== CCM2 scaffold protein (Ccm2) in Rattus norvegicus [A0A0G2JZF5] ==

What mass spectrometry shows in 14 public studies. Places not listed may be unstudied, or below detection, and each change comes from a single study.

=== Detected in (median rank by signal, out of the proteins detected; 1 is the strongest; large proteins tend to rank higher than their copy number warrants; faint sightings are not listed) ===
• INS-1E cells  no. 2800 of 10000 (1 study)
• cerebellum molecular layer  no. 2200 of 5100 (1 study)
• thymus  no. 2100 of 3800 (1 study)
• cerebellar white matter  no. 2600 of 4900 (1 study)
• hippocampus  no. 3900 of 8000 (3 studies, 3900 to 4400)
• NR8383 cells  no. 3500 of 6000 (1 study)
• frontal cortex  no. 3600 of 5800 (2 studies, 2900 to 4300)
• cultured neuronal cells  no. 4100 of 6300 (1 study)
• neurointermediate lobe of pituitary  no. 4400 of 7300 (2 studies, 4300 to 4500)

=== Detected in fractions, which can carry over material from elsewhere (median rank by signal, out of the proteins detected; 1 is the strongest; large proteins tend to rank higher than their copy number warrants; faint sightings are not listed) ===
• INS-1E cells, membranes  no. 2700 of 9300 (1 study)

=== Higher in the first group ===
• 3 days of differentiation vs undifferentiated myoblasts — membrane-enriched fraction of rat L6 myoblast cell line differentiated into myotubes — 1.6x (n=3)
• 7-day myotubes vs undifferentiated myoblasts — membrane-enriched fraction of rat L6 myoblast cell line differentiated into myotubes — 1.4x (n=3)

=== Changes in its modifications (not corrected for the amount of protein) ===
• S242 phosphorylation (A0A0G2JZF5): myocardial hypertrophy and fibrosis model vs control — rat cardiac cells in an in vitro model of myocardial hypertrophy and fibrosis — 2.7x higher (n=3)
• T233 phosphorylation (A0A0G2JZF5): myocardial hypertrophy and fibrosis model vs control — rat cardiac cells in an in vitro model of myocardial hypertrophy and fibrosis — 1.8x higher (n=3)